## EGM_17701 Epiplakin in Macaca fascicularis

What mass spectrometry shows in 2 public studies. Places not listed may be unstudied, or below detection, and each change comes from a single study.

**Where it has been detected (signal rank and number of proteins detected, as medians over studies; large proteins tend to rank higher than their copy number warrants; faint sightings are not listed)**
* spinal cord; rank 1100 of 5200 (1 study)
* cerebral cortex; rank 1800 of 5300 (1 study)
* liver; rank 2800 of 4300 (1 study)